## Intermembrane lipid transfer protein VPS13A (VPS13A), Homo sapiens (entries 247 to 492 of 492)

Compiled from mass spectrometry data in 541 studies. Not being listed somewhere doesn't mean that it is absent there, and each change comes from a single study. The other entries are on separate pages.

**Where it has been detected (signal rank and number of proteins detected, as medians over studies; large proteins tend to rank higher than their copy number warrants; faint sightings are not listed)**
- SEM cells; #3600 of 8100 (1 study)
- HUVEC; #3800 of 8900 (2 studies, 3500 to 4100)
- HEK293T cells; #3400 of 7200 (17 studies, middle half 2600 to 4200)
- iPSC-derived cardioids; #2700 of 4600 (1 study)
- liver; #2900 of 5000 (12 studies, middle half 2500 to 3100)
- PEO1 cells; #3200 of 6300 (1 study)
- SCaBER cells; #3000 of 5400 (1 study)
- MNT-1 cells; #3100 of 5800 (2 studies, 2200 to 3900)
- kidney tubules; #2900 of 5000 (1 study)
- liver spheroids; #3100 of 5900 (1 study)
- bile duct; #2800 of 4600 (1 study)
- Huh7 cells; #3600 of 7900 (6 studies, 2600 to 4800)
- soleus muscle; #3100 of 5800 (1 study)
- Calu-3 cells (Homo sapiens with Severe acute respiratory syndrome coronavirus 2); #3500 of 7400 (1 study)
- A549 cells (Homo sapiens with Human adenovirus C serotype 5); #3100 of 5600 (1 study)
- U2OS cells; #3500 of 7300 (6 studies, 1100 to 4400)
- NCI-H660 cells; #4000 of 9500 (1 study)
- MDA-MB-468 cells; #3400 of 6700 (3 studies, 2300 to 3500)
- pluripotent stem cells; #3100 of 5600 (1 study)
- breast tumor; #2700 of 4100 (1 study)
- HT-29 cells; #4000 of 9100 (3 studies, 3000 to 4500)
- KM12 cells; #3400 of 6700 (1 study)
- OVCAR-3 cells; #3900 of 8700 (2 studies, 3600 to 4200)
- T-REx-293 cells; #4000 of 8900 (1 study)
- SD-1 cells; #3200 of 5700 (1 study)
- Burkitt lymphoma tumor; #2900 of 4900 (1 study)
- carotid atherosclerotic plaque; #2800 of 4400 (1 study)
- A549-hACE2 cells; #3500 of 6700 (1 study)
- transplanted colon organoids; #2900 of 4700 (1 study)
- iPSC-derived microglia; #3500 of 6700 (2 studies, 3000 to 3900)
- CD4+ T cells; #3700 of 7700 (2 studies, 2300 to 5200)
- iPSC-derived astrocytes (Homo sapiens with JC polyomavirus); #3700 of 7600 (1 study)
- synovial membrane; #3600 of 7000 (1 study)
- A549-hACE2 cells (Homo sapiens with Severe acute respiratory syndrome coronavirus 2); #3500 of 6700 (1 study)
- SET-2 cells; #3300 of 5900 (1 study)
- NCI-H292 cells; #3300 of 6000 (1 study)
- iPSC-derived macrophages; #3700 of 7200 (2 studies, 1800 to 5600)
- THP-1 cells; #3200 of 5500 (4 studies, 1400 to 4400)
- iPSC-derived midbrain progenitor cells; #3600 of 6700 (1 study)
- colorectal tumor; #3900 of 8000 (2 studies, 2800 to 5100)
- glioblastoma cells; #3700 of 7200 (3 studies, 1700 to 5000)
- iPSC-derived cardiac cells; #3600 of 6800 (1 study)
- osteoblasts; #3700 of 7100 (1 study)
- fibroblasts; #3700 of 7200 (2 studies, 2800 to 4700)
- LX-2 cells; #3800 of 7300 (2 studies, 3300 to 4300)
- granulosa cells; #3200 of 5200 (2 studies, 2600 to 3800)
- HAP1 cells; #3800 of 7300 (6 studies, 1100 to 5300)
- prostate cancer cells; #4400 of 9600 (1 study)
- LS174T cells; #3500 of 6000 (1 study)
- brain organoids (Homo sapiens with Oropouche virus); #3200 of 5200 (1 study)
- Huh1 cells; #3400 of 5900 (2 studies, 1600 to 5300)
- MCF10A cells; #3800 of 7200 (5 studies, 1600 to 4700)
- dermal fibroblasts; #3400 of 5700 (1 study)
- ovarian tumor; #4000 of 7700 (2 studies, 3500 to 4400)
- Mast97 cells; #4200 of 8700 (1 study)
- SH-SY5Y cells; #3900 of 7500 (11 studies, middle half 1500 to 4100)
- Ishikawa cells; #3700 of 6800 (1 study)
- KCNR cells; #4200 of 8700 (1 study)
- lung; #4500 of 9800 (2 studies, 3600 to 5400)
- cholangiocytes; #4000 of 7500 (1 study)
- A549 cells; #4000 of 7400 (14 studies, middle half 3600 to 4400)
- OCI-AML3 cells; #3600 of 6000 (1 study)
- U-87 MG cells; #4000 of 7400 (3 studies, 780 to 5100)
- HMy2.C1R cells; #4100 of 7700 (1 study)
- PL-21 cells; #3500 of 5700 (1 study)
- lung endothelial cells; #4300 of 8500 (1 study)
- ME-1 cells; #3500 of 5800 (1 study)
- colorectal cancer organoids; #3700 of 6300 (2 studies, 3200 to 4200)
- NCI-H1975 cells; #4100 of 7900 (1 study)
- medulloblastoma tumor; #4200 of 8300 (1 study)
- cultured cancer cells; #4200 of 8300 (1 study)
- brain endothelial cells; #4300 of 8500 (1 study)
- bone marrow mesenchymal stem cells; #3900 of 7100 (1 study)
- SKOV3-IP1 cells; #3700 of 6300 (1 study)
- KM12C cells; #3900 of 6800 (1 study)
- HCT116 cells; #4000 of 7200 (5 studies, 2800 to 5400)
- midbrain organoids; #3700 of 6300 (1 study)
- cardiac endothelial cells; #4300 of 8400 (1 study)
- MAST109 cells; #4400 of 8700 (1 study)
- DU145 cells; #3700 of 6000 (1 study)
- bronchoalveolar lavage fluid; #3200 of 4600 (1 study)
- giant cell tumor of bone cells; #4000 of 7000 (1 study)
- endothelial colony forming cells; #4300 of 8300 (1 study)
- kidney endothelial cells; #4400 of 8500 (1 study)
- peripheral blood AML blasts; #3500 of 5500 (1 study)
- tumor; #3800 of 6200 (1 study)
- cancer cell lines; #4100 of 7300 (1 study)
- blood outgrowth endothelial cells; #4400 of 8300 (1 study)
- SK-N-BE(2) cells (Homo sapiens with Human alphaherpesvirus 3); #3600 of 5600 (1 study)
- HEK293T cells (Homo sapiens with Severe acute respiratory syndrome coronavirus 2); #3500 of 5200 (1 study)
- enteroids; #3900 of 6300 (1 study)
- AML cells; #3800 of 6000 (1 study)
- liver endothelial cells; #4500 of 8400 (1 study)
- SKM-1 cells; #3800 of 6000 (1 study)
- K562 cells; #4200 of 7500 (9 studies, middle half 2900 to 4700)
- intestinal organoid monolayers (Homo sapiens with microbial community); #3900 of 6300 (1 study)
- aortic endothelial cells; #4600 of 8600 (1 study)
- PANC-1 cells; #4300 of 7800 (3 studies, 2100 to 5600)
- A375 cells; #4200 of 7100 (6 studies, 3100 to 4700)
- KM12SM cells; #4100 of 6700 (1 study)
- DLD-1 cells; #4800 of 9300 (2 studies, 4700 to 4900)
- BLM cells; #4400 of 7700 (1 study)
- MV4-11 cells; #4400 of 7700 (2 studies, 4200 to 4600)
- MIA PaCa-2 cells; #4400 of 7700 (2 studies, 3500 to 5300)
- bone marrow mesenchymal stromal cells; #3800 of 5800 (1 study)
- bronchial epithelial cells; #3700 of 5500 (1 study)
- pancreatic islets; #3900 of 5800 (2 studies, 3100 to 4600)
- intestinal epithelial cell monolayers; #3800 of 5500 (1 study)
- OPM-2 cells; #4600 of 8100 (1 study)
- bronchial epithelial cells (Homo sapiens with Severe acute respiratory syndrome coronavirus 2); #3700 of 5400 (1 study)
- pericytes; #4100 of 6500 (1 study)
- SK-N-BE(2) cells; #4100 of 6600 (2 studies, 3500 to 4800)
- naive T cells; #3800 of 5400 (1 study)
- HFF-1 cells; #4400 of 7200 (2 studies, 2900 to 5800)
- medulloblastoma; #4500 of 7700 (2 studies, 4200 to 4900)
- OV81.2 cells; #4400 of 7200 (1 study)
- SK-MEL-2 cells; #4700 of 8000 (1 study)
- Huh7 cells (Homo sapiens with Severe acute respiratory syndrome coronavirus 2); #4600 of 7600 (1 study)
- A431 cells; #4700 of 8000 (2 studies, 4600 to 4700)
- Ramos cells; #4300 of 6700 (2 studies, 3900 to 4700)
- SNU-C5 cells; #4700 of 8000 (1 study)
- SNU-C5 cells (Homo sapiens with Escherichia coli); #5000 of 9100 (1 study)
- iPSC-derived myoblasts; #4000 of 5700 (1 study)
- prostate cancer organoids; #4500 of 7100 (1 study)
- 293T cells (Homo sapiens with Severe acute respiratory syndrome coronavirus 2); #4600 of 7600 (1 study)
- 293T cells; #4600 of 7600 (1 study)
- liver sinusoidal endothelial cells; #4400 of 6800 (1 study)
- pericytes (Homo sapiens with Human immunodeficiency virus 1 with Severe acute respiratory syndrome coronavirus 2); #4300 of 6500 (1 study)
- EBC-1 cells; #4500 of 7100 (1 study)
- esophagus; #4200 of 6000 (1 study)
- patient-derived tumoroids; #4400 of 6600 (1 study)
- LPS141 cells; #4400 of 6600 (1 study)
- jejunal enterocytes; #4300 of 6200 (1 study)
- gastric cancer cell lines; #4800 of 7500 (1 study)
- pericytes (Homo sapiens with Severe acute respiratory syndrome coronavirus 2); #4400 of 6500 (1 study)
- Hep3B2.1-7 cells; #4500 of 6600 (1 study)
- mesangial cells; #4600 of 6800 (1 study)
- iPSC-derived dopaminergic neurons; #5200 of 8800 (1 study)
- QBI-293 cells; #4800 of 7000 (1 study)
- LP-1 cells; #5200 of 8100 (1 study)
- SK-MEL-147 cells; #5200 of 8000 (1 study)
- mobilized peripheral blood CD34+ cells; #5400 of 8300 (1 study)
- lymphoma cell lines; #5700 of 9100 (1 study)
- SU.86.86 cells; #5400 of 7900 (1 study)

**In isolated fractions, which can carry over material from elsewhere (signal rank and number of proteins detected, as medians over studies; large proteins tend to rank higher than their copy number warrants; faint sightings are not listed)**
- angular gyrus, sarkosyl-insoluble fraction; #380 of 7500 (1 study)
- plasma cells, cell surface; #270 of 3500 (1 study)
- cerebral cortex, synaptoneurosomes; #380 of 5400 (1 study)
- red blood cells, membranes; #210 of 1100 (1 study)
- HepG2 cells, mitochondria; #270 of 1700 (1 study)
- PC-3 cells, membranes; #500 of 4600 (1 study)
- retinal pigment epithelium, mitochondria-enriched fraction; #630 of 4100 (1 study)
- blood plasma, depleted of abundant proteins; #600 of 3500 (2 studies, 490 to 700)
- angular gyrus, Sarkosyl-soluble fraction; #750 of 4000 (1 study)
- HEK293T cells, REEP5-positive ER membrane vesicles; #720 of 3700 (1 study)
- spinal cord, synaptoneurosomes; #1500 of 5500 (1 study)
- HEK293 cells, mitochondria; #1700 of 5700 (2 studies, 1200 to 2100)

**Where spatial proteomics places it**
- mitochondrion; HEK293 cells
- cytosol; SGBS adipocytes

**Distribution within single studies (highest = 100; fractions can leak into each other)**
- hepatocytes 100, Kupffer cells 23, hepatic stellate cells 15, liver sinusoidal endothelial cells 5
- RKO cells 100, HT-29 cells 47, induced pluripotent stem cells 46
- UT-7 cells 100, KG-1 cells 99, Kasumi-1 cells 96, RS4;11 cells 92, down to MV4-11 cells 24
- MHH-CALL-3 cells 100, COG-LL-402h cells 80, RPMI-8402 cells 78, Kasumi-9 cells 76, down to PEER cells 26
- KYSE-270 cells 100, TT cells 73, COR-L24 cells 69, SU.86.86 cells 9
- HEK293T cells 100, RPE1 cells 88, U2OS cells 63, HCT116 cells 28
- Jurkat cells 100, MCF7 cells 76, NCI-H1975 cells 67, LPS141 cells 63, down to SK-MEL-147 cells 35
- PANC-1 cells 100, HPAC cells 94, Panc 10.05 cells 6, AsPC-1 cells 5
- fractions of HEK293T cells: REEP5-positive ER membrane vesicles 100, microsomes 22, whole 17
- fractions of HEK293T cells: SEC61b-positive ER membrane vesicles 100, whole 36, microsomes 35

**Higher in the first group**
- human ASC/TERT1 adipose-derived mesenchymal stem cells carrying an empty vector | osteogenic induction for 14 days vs growth medium (day 0), mock control cells | 2.1-fold (n=3)
- engineered cardiac microtissues from human embryonic stem cell-derived cardiomyocytes and fibroblasts | hESC-macrophage engraftment vs no macrophages, day 14 | 1.6-fold (n=9)
- human neocortex-derived neuroepithelial stem cell cultures | 30 days of differentiation vs undifferentiated stem cells | 2-fold (n=3)
- human neocortex-derived neuroepithelial stem cell cultures | 60 days of differentiation vs undifferentiated stem cells | 2.6-fold (n=3)
- human neocortex-derived neuroepithelial stem cell cultures | 90 days of differentiation vs undifferentiated stem cells | 2.5-fold (n=3)
- human neocortex-derived neuroepithelial stem cell cultures | 120 days of differentiation vs undifferentiated stem cells | 1.9-fold (n=2)
- patient-derived GNS166 glioma stem cells cultured as adherent neural stem cell cultures | 5 µM FRB44 vs untreated | 1.8-fold (n=4)
- patient-derived GNS166 glioma stem cells cultured as adherent neural stem cell cultures | 5 µM FRB56 vs untreated | 1.8-fold (n=4)
- human HCT-116 colon cancer cells | CB039 (24 h) vs DMSO | 1.7-fold (n=4)
- human HCT-116 colon cancer cells | CB093 (24 h) vs DMSO | 1.6-fold (n=4)
- human HEK293T cells | chronic heat stress 39 °C for 4 days vs 37 °C, wild type | 2-fold (n=3)
- human HEK293T cells | chronic heat stress 39 °C for 4 days vs 37 °C, Hsp90β knockout | 1.8-fold (n=3)
- human HT29 colorectal cancer cells | PHD2 and GSTP1 double knockout vs control | 1.7-fold (n=3)
- human HT-29 colorectal adenocarcinoma cells | 50 µM mitragynine (24 h) vs DMSO vehicle | 2.3-fold (n=5)
- human induced pluripotent stem cells 201B7 vs human dermal fibroblasts HDF1388 in culture | iPSC 201B7 vs parental dermal fibroblasts | 1.8-fold (n=3)
- human iPSC-derived cardiomyocytes | day 60 vs day 5 of maturation, cTnC D65A mutant | 3.4-fold (n=3)
- human Ff-I01 iPSCs differentiated into hepatocyte-like cells in 2D culture | day 13 of differentiation vs day 0 iPSCs | 1.6-fold (n=3)
- human Ff-I01 iPSCs differentiated into hepatocyte-like cells in 2D culture | day 17 of differentiation vs day 0 iPSCs | 3.7-fold (n=2)
- human JeKo-1 mantle cell lymphoma cells with CRISPR activation | CTL019 CAR-T cells (3 days) vs no CAR-T cells, non-targeting control | 3-fold (n=3)
- human K562 cells with SNORD91A gene inactivated | PMA vs untreated, in SNORD91A-inactivated cells | quantified only in SNORD91A KO PMA (n=4)
- immortalized human KM155C25 skeletal muscle satellite cells | differentiation day 4 (96 h) vs proliferating myoblasts (day -1) | 1.3-fold (n=3)
- human LM3 hepatocellular carcinoma cells | MALAT1 knockdown vs negative control | quantified only in MALAT1 knockdown (n=3)
- human LUHMES cells differentiated towards neurons in culture | day 15 of differentiation vs day 0, wild type | 2-fold (n=3)
- pancreatic cells differentiated in vitro from human embryonic stem cell line HUES8 | day 59 duct-like organoids vs day 13 pancreatic progenitors | 1.5-fold (n=3)
- human ReNcell neural stem cells differentiated into neurons | day 8 vs day 0 of neuronal induction, 2D culture | 1.3-fold (n=2)
- human ReNcell neural stem cells differentiated into neurons | day 18 vs day 0 of neuronal induction, 2D culture | 1.4-fold (n=2)
- human SH-SY5Y neuroblastoma cells | retinoic acid in 10% FBS for 6 days vs undifferentiated | 2.4-fold (n=3)
- human SH-SY5Y neuroblastoma cells | retinoic acid then retinoic acid plus TPA in 10% FBS for 6 days vs undifferentiated | 2.2-fold (n=3)
- human SH-SY5Y neuroblastoma cells | retinoic acid in 3% FBS for 6 days vs undifferentiated | 2.1-fold (n=3)
- human naive pluripotent stem cells differentiated in 2D culture toward trophectoderm | 2% DMSO vs N2B27 medium without DMSO | 1.7-fold

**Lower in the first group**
- large extracellular vesicles isolated from blood plasma of healthy adults | 7 days storage vs immediate processing, citrate tube | 11-fold (n=3)
- engineered cardiac microtissues from human embryonic stem cell-derived cardiomyocytes and fibroblasts | hESC-macrophage engraftment vs no macrophages, day 3 | 1.9-fold (n=7)
- 10-week cortical organoids differentiated from human induced pluripotent stem cells vs human induced pluripotent stem cells (UCLiOO017-A-1 line) | cortical organoids (IDMA medium) vs undifferentiated iPSCs | 1.8-fold (n=3)
- 10-week cortical organoids differentiated from human induced pluripotent stem cells vs human induced pluripotent stem cells (UCLiOO017-A-1 line) | cortical organoids (BrainPhys medium) vs undifferentiated iPSCs | 2.1-fold (n=3)
- cultured human cells | covalent PIN1 inhibitor CL71 vs DMSO | 1.3-fold (n=2)
- cultured human cells | FBL knockdown vs scrambled control, 48 h | 1.3-fold (n=3)
- cultured human cells | FBL knockdown vs scrambled control, 96 h | 1.7-fold (n=3)
- laser-microdissected epithelial cells from human fallopian tube lesions and high-grade serous carcinoma | invasive carcinoma vs FOXJ1-negative epithelium | 1.5-fold (n=6)
- hepatic progenitor cells (day 9 of differentiation) derived from human embryonic stem cells | HNF4A DNA-binding domain deletion vs wild type, at day 9 | 2.8-fold (n=4)
- immature hepatocytes (day 16 of differentiation) derived from human embryonic stem cells | HNF4A DNA-binding domain deletion vs wild type, at day 16 | 3-fold (n=4)
- human HT-29 colorectal adenocarcinoma cells | 25 µM mitragynine (24 h) vs DMSO vehicle | quantified only in vehicle control (n=5)
- proliferative early-passage human IMR90 lung fibroblasts | DMAG-17 (3 days) vs untreated | 1.9-fold (n=3)
- intestinal biopsies (ileum or colon) from newly diagnosed, treatment-naive patients and healthy controls | Crohn's disease vs healthy control | 1.7-fold (n=67)
- human induced pluripotent stem cells differentiated into keratinocytes in culture | day 17 of differentiation vs day 0 | 1.6-fold (n=5)
- human K029A melanoma cells | chronic BRAF-inhibitor resistant vs parental, both DMSO-treated | 1.8-fold (n=3)
- human LNCaP cells grown in charcoal-stripped serum medium | 10 nM R1881 vs ethanol vehicle | 1.5-fold (n=3)
- human MCF-7 breast cancer cells FACS-sorted from 3D spheroids | co-culture with neural progenitor cells vs spheroids alone | 1.4-fold (n=4)
- human induced pluripotent stem cell-derived retinal pigment epithelium monolayers | 48 h after enzymatic dissociation vs undissociated monolayer | 1.3-fold (n=3)
- human RPE1 cells arrested in G1 with palbociclib | enlarged cells vs contact-inhibited cells, both in palbociclib for 6 days | 1.4-fold (n=3)
- human SH-SY5Y neuroblastoma cells | FT671 vs DMSO, undifferentiated | 1.6-fold (n=3)
- human SK-N-BE2 neuroblastoma cells | VZV infection (22 h) vs uninfected | 1.6-fold (n=4)
- human UM-Chor1 chordoma cells expressing Cas9 | TBXT-inhibiting DARPin D4 vs control DARPin E3_5, both with IGFBP3 knockout | 1.5-fold (n=3)

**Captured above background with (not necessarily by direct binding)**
- PhastID proximity-labeling streptavidin pull-downs from human A549 cells | KRAS G12C PhastID pull-down vs no-bait control | 9.3-fold (n=3)
- streptavidin pull-downs of biotinylated proteins from human cells with doxycycline-inducible TurboID fusions | RAF1 catalytic domain-TurboID vs GFP-TurboID, both in full medium | 2.5-fold (n=3)
- streptavidin pull-downs of biotinylated proteins from human cells with doxycycline-inducible TurboID fusions | RAF1 catalytic domain-TurboID vs GFP-TurboID, both serum starved for 20 h | 2.4-fold (n=3)
- streptavidin pull-downs of biotinylated proteins from human cells with doxycycline-inducible TurboID fusions | RAF1 catalytic domain-TurboID vs GFP-TurboID, both amino acid starved for 30 min | 2.8-fold (n=3)
- streptavidin pull-downs of BioID-labelled proteins from human Flp-In T-REx 293 cells | PIH1D1 BioID vs EGFP BioID, with FBS | 3.2-fold (n=3)
- anti-FLAG pull-downs from human HCT116 colon cancer cells | FLAG-MAPK1 pull-down vs empty vector pull-down | 10-fold (n=6)
- anti-FLAG pull-downs from mitochondria of human HEK293T cells | TOMM22-FLAG pull-down vs empty vector pull-down | 6.3-fold (n=4)
- anti-FLAG pull-downs from mitochondria of human HEK293T cells | TOMM22-FLAG pull-down vs empty vector pull-down, both after tBu-PhoX crosslinking | quantified only in TOMM22-FLAG crosslinked (n=5)
- RNA-binding protein pull-downs from human Jurkat T cells co-incubated with EVs from RBE cells | EV RNA-tagged pull-down vs control, 5 h co-incubation | 4-fold (n=3)
- biotin-neutravidin enrichments of photo-crosslinked, clicked proteins from human SJSA-1 osteosarcoma cells | probe PP-2 vs parent compound without probe | quantified only in probe (n=4)
- APEX2 proximity-labelling streptavidin pull-downs from human U2OS Flp-In T-REx cells expressing mitochondria-anchored FRB-FIS1 | APEX2-ULK1-K46I vs APEX2 alone, both tethered to mitochondria | 3.5-fold (n=3)

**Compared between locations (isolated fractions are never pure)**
- Homo sapiens CD4+ T cells | membrane/organelle fraction vs cytosol, resting cells | 3.6-fold higher (n=3)
- laser-microdissected epithelial cells from human fallopian tube lesions and high-grade serous carcinoma | FOXJ1-positive vs FOXJ1-negative epithelium | 1.6-fold higher (n=25)
- Homo sapiens | hepatic stellate cells vs hepatocytes | 5.2-fold lower (n=3)
- Homo sapiens | liver sinusoidal endothelial cells vs hepatocytes | 19-fold lower (n=3)
- human neural stem cells | nucleus vs whole cell input | 1.7-fold lower (n=4)
- human neural stem cells | nucleus vs cytosol | 1.8-fold lower (n=4)
- Homo sapiens | RKO cells vs iPSCs | 2.1-fold higher (n=3)
- Homo sapiens | skull vs pelvis | 1.7-fold lower (n=15)

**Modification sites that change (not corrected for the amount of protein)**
- S1348 phosphorylation (Q96RL7): human NCI-H358 lung cancer cells | MRTX1257 (72 h) vs DMSO | 1.5-fold lower (n=4)
- S833 phosphorylation (Q96RL7): differentiated human SGBS adipocytes at day 12 vs human SGBS preadipocytes | differentiated adipocytes (solvent) vs preadipocytes | 4.9-fold higher (n=4)
- S835 phosphorylation (Q96RL7): differentiated human SGBS adipocytes at day 12 vs human SGBS preadipocytes | differentiated adipocytes (solvent) vs preadipocytes | 4.4-fold higher (n=4)
- S839 phosphorylation (Q96RL7): differentiated human SGBS adipocytes at day 12 vs human SGBS preadipocytes | differentiated adipocytes (solvent) vs preadipocytes | 3.4-fold higher (n=4)
- T1392 and/or T1393 and/or S1397 phosphorylation (Q96RL7): human retinal pigment epithelial cells | USP7 inhibitor (2 h) vs untreated | 3.6-fold higher (n=3)
- T1392 and/or T1393 and/or S1397 phosphorylation (Q96RL7): human retinal pigment epithelial cells | USP7 inhibitor (4 h) vs untreated | 2.9-fold higher (n=2)
- Y1408 phosphorylation (Q96RL7): human RPE1 epithelial cells | DYRK1B-SFB overexpression (doxycycline, 36 h) vs DYRK1B control line | 1.6-fold lower (n=2)